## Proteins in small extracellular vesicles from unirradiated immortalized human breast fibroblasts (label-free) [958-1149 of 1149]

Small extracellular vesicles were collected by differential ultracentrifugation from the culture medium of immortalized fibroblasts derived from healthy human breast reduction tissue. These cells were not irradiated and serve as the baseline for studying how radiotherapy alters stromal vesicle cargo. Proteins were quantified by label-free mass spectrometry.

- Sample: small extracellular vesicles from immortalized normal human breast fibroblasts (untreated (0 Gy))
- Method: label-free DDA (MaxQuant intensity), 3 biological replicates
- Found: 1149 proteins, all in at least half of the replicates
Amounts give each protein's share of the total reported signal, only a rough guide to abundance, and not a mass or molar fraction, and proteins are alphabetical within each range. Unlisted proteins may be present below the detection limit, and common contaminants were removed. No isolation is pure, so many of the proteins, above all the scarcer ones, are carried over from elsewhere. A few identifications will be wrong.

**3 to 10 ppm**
ACTR10 (Actin-related protein 10) [Q9NZ32]; ACTR1B (Beta-centractin) [P42025]; ADAM9 (Disintegrin and metalloproteinase domain-containing protein 9) [Q13443]; ADAMTSL4 (ADAMTS-like protein 4) [Q6UY14]; AKR7A2/AKR7L (Aflatoxin B1 aldehyde reductase member 2) [O43488]; ANTXR2 (Anthrax toxin receptor 2) [P58335]; AP1G1 (AP-1 complex subunit gamma-1) [O43747]; AP3D1 (AP-3 complex subunit delta-1) [O14617].
ARHGEF1 (Rho guanine nucleotide exchange factor 1) [Q92888]; ARHGEF2 (Rho guanine nucleotide exchange factor 2) [Q92974]; ASL (Argininosuccinate lyase) [P04424]; ATP6V1H (V-type proton ATPase subunit H) [Q9UI12]; B4GALT1 (Beta-1,4-galactosyltransferase 1) [P15291]; BIRC6 (Dual E2 ubiquitin-conjugating enzyme/E3 ubiquitin-protein ligase BIRC6) [Q9NR09]; BYSL (Bystin) [Q13895]; CCN1 (CCN family member 1) [O00622].
CD82 (CD82 antigen) [P27701]; CHRDL1 (Chordin-like protein 1) [Q9BU40]; CKAP4 (Cytoskeleton-associated protein 4) [Q07065]; CLUH (Clustered mitochondria protein homolog) [O75153]; COG2 (Conserved oligomeric Golgi complex subunit 2) [Q14746]; COG6 (Conserved oligomeric Golgi complex subunit 6) [Q9Y2V7]; COL8A1 (Collagen alpha-1(VIII) chain) [P27658]; COPG2 (Coatomer subunit gamma-2) [Q9UBF2].
CTNNB1 (Catenin beta-1) [P35222]; CTSC (Dipeptidyl peptidase 1) [P53634]; CTSF (Cathepsin F) [Q9UBX1]; CUL1 (Cullin-1) [Q13616]; DBH (Dopamine beta-hydroxylase) [P09172]; DDX1 (ATP-dependent RNA helicase DDX1) [Q92499]; DIS3 (Exosome complex exonuclease RRP44) [Q9Y2L1]; DKK1/DKK2 (Dickkopf-related protein 1) [O94907].
DLAT (Dihydrolipoyllysine-residue acetyltransferase component of pyruvate dehydrogenase complex, mitochondrial) [P10515]; DNAJC13 (DnaJ homolog subfamily C member 13) [O75165]; DNM2 (Dynamin-2) [P50570]; DSG2 (Desmoglein-2) [Q14126]; ECE1 (Endothelin-converting enzyme 1) [P42892]; ECPAS (Proteasome adapter and scaffold protein ECM29) [Q5VYK3]; EIF2AK4 (eIF-2-alpha kinase GCN2) [Q9P2K8]; EIF2B5 (Translation initiation factor eIF2B subunit epsilon) [Q13144].
EIF4G1 (Eukaryotic translation initiation factor 4 gamma 1) [Q04637]; ENPP1 (Ectonucleotide pyrophosphatase/phosphodiesterase family member 1) [P22413]; ERGIC1 (Endoplasmic reticulum-Golgi intermediate compartment protein 1) [Q969X5]; ERO1A (ERO1-like protein alpha) [Q96HE7]; EXOC4 (Exocyst complex component 4) [Q96A65]; F13A1/EPB42 (Coagulation factor XIII A chain) [P00488]; FARSB (Phenylalanine--tRNA ligase beta subunit) [Q9NSD9]; FDPS (Farnesyl pyrophosphate synthase) [P14324].
GID8 (Glucose-induced degradation protein 8 homolog) [Q9NWU2]; GMPS (GMP synthase [glutamine-hydrolyzing]) [P49915]; GNA11/GNA14/GNAQ (Guanine nucleotide-binding protein subunit alpha-11) [P29992]; GNAI1 (Guanine nucleotide-binding protein G(i) subunit alpha-1) [P63096]; GNG12 (Guanine nucleotide-binding protein G(I)/G(S)/G(O) subunit gamma-12) [Q9UBI6]; HECTD1 (E3 ubiquitin-protein ligase HECTD1) [Q9ULT8]; HERC4 (Probable E3 ubiquitin-protein ligase HERC4) [Q5GLZ8]; HK1 (Hexokinase-1) [P19367].
HNRNPUL2 (Heterogeneous nuclear ribonucleoprotein U-like protein 2) [Q1KMD3]; HSPA4 (Heat shock 70 kDa protein 4) [P34932]; HSPA9 (Stress-70 protein, mitochondrial) [P38646]; HSPH1 (Heat shock protein 105 kDa) [Q92598]; ITGB5 (Integrin beta-5) [P18084]; KHDRBS1 (KH domain-containing, RNA-binding, signal transduction-associated protein 1) [Q07666]; KIFBP (KIF-binding protein) [Q96EK5]; KNTC1 (Kinetochore-associated protein 1) [P50748].
LRP10 (Low-density lipoprotein receptor-related protein 10) [Q7Z4F1]; LSS (Lanosterol synthase) [P48449]; LTBP3 (Latent-transforming growth factor beta-binding protein 3) [Q9NS15]; MAN2B2 (Epididymis-specific alpha-mannosidase) [Q9Y2E5]; MANBA (Beta-mannosidase) [O00462]; MAPK1 (Mitogen-activated protein kinase 1) [P28482]; MAT2A/MAT1A (S-adenosylmethionine synthase isoform type-2) [P31153]; MATR3 (Matrin-3) [P43243].
MCM6 (DNA replication licensing factor MCM6) [Q14566]; MDH2 (Malate dehydrogenase, mitochondrial) [P40926]; MEGF8 (Multiple epidermal growth factor-like domains protein 8) [Q7Z7M0]; MMS19 (MMS19 nucleotide excision repair protein homolog) [Q96T76]; MPZL1 (Myelin protein zero-like protein 1) [O95297]; MT1E/MT1L/MT1B/… (Metallothionein-1E) [P04732]; MYO1E (Unconventional myosin-Ie) [Q12965]; NAA15 (N-alpha-acetyltransferase 15, NatA auxiliary subunit) [Q9BXJ9].
NARS1 (Asparagine--tRNA ligase, cytoplasmic) [O43776]; NCL (Nucleolin) [P19338]; NPEPPS (Puromycin-sensitive aminopeptidase) [P55786]; NRDC (Nardilysin) [O43847]; NUCB1 (Nucleobindin-1) [Q02818]; OAT (Ornithine aminotransferase, mitochondrial) [P04181]; OGA (Protein O-GlcNAcase) [O60502]; OSBPL3/OSBPL6 (Oxysterol-binding protein-related protein 3) [Q9H4L5].
PDIA6 (Protein disulfide-isomerase A6) [Q15084]; PGM3 (Phosphoacetylglucosamine mutase) [O95394]; PLEKHB2 (Pleckstrin homology domain-containing family B member 2) [Q96CS7]; PLPP3 (Phospholipid phosphatase 3) [O14495]; PLTP (Phospholipid transfer protein) [P55058]; PRKG1 (cGMP-dependent protein kinase 1) [Q13976]; PSME4 (Proteasome activator complex subunit 4) [Q14997]; PTGES3 (Prostaglandin E synthase 3) [Q15185].
PTN (Pleiotrophin) [P21246]; PTPRS/PTPRD (Receptor-type tyrosine-protein phosphatase S) [Q13332]; PYGL (Glycogen phosphorylase, liver form) [P06737]; RAB35 (Ras-related protein Rab-35) [Q15286]; RAB5B/RAB5A (Ras-related protein Rab-5B) [P61020]; RALY (RNA-binding protein Raly) [Q9UKM9]; RAP2B/RAP2C/RAP2A (Ras-related protein Rap-2b) [P61225]; RBBP4 (Histone-binding protein RBBP4) [Q09028].
RPA1 (Replication protein A 70 kDa DNA-binding subunit) [P27694]; SEC24B (Protein transport protein Sec24B) [O95487]; SERBP1 (SERPINE1 mRNA-binding protein 1) [Q8NC51]; SF3B5 (Splicing factor 3B subunit 5) [Q9BWJ5]; SHBG (Sex hormone-binding globulin) [P04278]; SKIC2 (Superkiller complex protein 2) [Q15477]; SLC1A4 (Neutral amino acid transporter A) [P43007]; SLC2A3/SLC2A14 (Solute carrier family 2, facilitated glucose transporter member 3) [P11169].
SNRPA1 (U2 small nuclear ribonucleoprotein A') [P09661]; SRM (Spermidine synthase) [P19623]; SRP72 (Signal recognition particle subunit SRP72) [O76094]; STAT3 (Signal transducer and activator of transcription 3) [P40763]; STX12 (Syntaxin-12) [Q86Y82]; STX7 (Syntaxin-7) [O15400]; SUPT16H (FACT complex subunit SPT16) [Q9Y5B9]; SURF4 (Surfeit locus protein 4) [O15260].
TM9SF3 (Transmembrane 9 superfamily member 3) [Q9HD45]; TMED2 (Transmembrane emp24 domain-containing protein 2) [Q15363]; TNPO2 (Transportin-2) [O14787]; TOLLIP (Toll-interacting protein) [Q9H0E2]; TP53BP1 (TP53-binding protein 1) [Q12888]; TSR1 (Pre-rRNA-processing protein TSR1 homolog) [Q2NL82]; TUBGCP2 (Gamma-tubulin complex component 2) [Q9BSJ2]; USP7 (Ubiquitin carboxyl-terminal hydrolase 7) [Q93009].
UTRN (Utrophin) [P46939]; VPS11 (Vacuolar protein sorting-associated protein 11 homolog) [Q9H270]; WARS1 (Tryptophan--tRNA ligase, cytoplasmic) [P23381]; XPNPEP1 (Xaa-Pro aminopeptidase 1) [Q9NQW7]; XYLT1 (Xylosyltransferase 1) [Q86Y38].

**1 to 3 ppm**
ACADVL (Very long-chain specific acyl-CoA dehydrogenase, mitochondrial) [P49748]; ADAMTS12 (A disintegrin and metalloproteinase with thrombospondin motifs 12) [P58397]; AMDHD2 (N-acetylglucosamine-6-phosphate deacetylase) [Q9Y303]; AP1B1 (AP-1 complex subunit beta-1) [Q10567]; AP3B1 (AP-3 complex subunit beta-1) [O00203]; CNOT1 (CCR4-NOT transcription complex subunit 1) [A5YKK6]; COG1 (Conserved oligomeric Golgi complex subunit 1) [Q8WTW3]; COG3 (Conserved oligomeric Golgi complex subunit 3) [Q96JB2]; CSF1 (Macrophage colony-stimulating factor 1) [P09603]; CSNK2A3/CSNK2A1 (Casein kinase II subunit alpha 3) [Q8NEV1]; CT47A1 (Cancer/testis antigen 47A) [Q5JQC4]; DOCK10 (Dedicator of cytokinesis protein 10) [Q96BY6]; EDC4 (Enhancer of mRNA-decapping protein 4) [Q6P2E9]; EPG5 (Ectopic P granules protein 5 homolog) [Q9HCE0].
ESYT1 (Extended synaptotagmin-1) [Q9BSJ8]; EXOC2 (Exocyst complex component 2) [Q96KP1]; FAM120A (Constitutive coactivator of PPAR-gamma-like protein 1) [Q9NZB2]; FDXR (NADPH:adrenodoxin oxidoreductase, mitochondrial) [P22570]; H2AX/H2AC1 (Histone H2AX) [P16104]; HTRA3 (Serine protease HTRA3) [P83110]; IPO11 (Importin-11) [Q9UI26]; LRRC15 (Leucine-rich repeat-containing protein 15) [Q8TF66]; MINPP1 (Multiple inositol polyphosphate phosphatase 1) [Q9UNW1]; NAP1L4 (Nucleosome assembly protein 1-like 4) [Q99733]; NCAPG2 (Condensin-2 complex subunit G2) [Q86XI2]; NRBP1 (Nuclear receptor-binding protein) [Q9UHY1]; PEF1 (Peflin) [Q9UBV8]; PFKM (ATP-dependent 6-phosphofructokinase, muscle type) [P08237].
PHLDA3 (Pleckstrin homology-like domain family A member 3) [Q9Y5J5]; PMPCA (Mitochondrial-processing peptidase subunit alpha) [Q10713]; PRDX6 (Peroxiredoxin-6) [P30041]; PSMG1 (Proteasome assembly chaperone 1) [O95456]; RNH1 (Ribonuclease inhibitor) [P13489]; RRM1 (Ribonucleoside-diphosphate reductase large subunit) [P23921]; RTRAF (RNA transcription, translation and transport factor protein) [Q9Y224]; SEC24A (Protein transport protein Sec24A) [O95486]; SEPTIN10 (Septin-10) [Q9P0V9]; SMARCA2/SMARCA4 (SWI/SNF-related matrix-associated actin-dependent regulator of chromatin subfamily A member 2) [P51531]; SNX8 (Sorting nexin-8) [Q9Y5X2]; SNX9 (Sorting nexin-9) [Q9Y5X1]; TFG (Protein TFG) [Q92734]; TGFB1I1 (Transforming growth factor beta-1-induced transcript 1 protein) [O43294].
TGM2 (Protein-glutamine gamma-glutamyltransferase 2) [P21980]; UBA6 (Ubiquitin-like modifier-activating enzyme 6) [A0AVT1]; USO1 (General vesicular transport factor p115) [O60763]; UXS1 (UDP-glucuronic acid decarboxylase 1) [Q8NBZ7]; VPS41 (Vacuolar protein sorting-associated protein 41 homolog) [P49754]; WDR11 (WD repeat-containing protein 11) [Q9BZH6].

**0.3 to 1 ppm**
COMMD9 (COMM domain-containing protein 9) [Q9P000]; DNASE1L1 (Deoxyribonuclease-1-like 1) [P49184]; FKBP9 (Peptidyl-prolyl cis-trans isomerase FKBP9) [O95302]; KIF11 (Kinesin-like protein KIF11) [P52732]; NADSYN1 (Glutamine-dependent NAD(+) synthetase) [Q6IA69]; NT5C2 (Cytosolic purine 5'-nucleotidase) [P49902]; TMEM87A (Transmembrane protein 87A) [Q8NBN3]; TOR2A (Torsin-2A) [Q5JU69]; TRMT1 (tRNA (guanine(26)-N(2))-dimethyltransferase) [Q9NXH9]; XPO7/RANBP17 (Exportin-7) [Q9UIA9].

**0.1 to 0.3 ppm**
EIF2AK2 (Interferon-induced, double-stranded RNA-activated protein kinase) [P19525].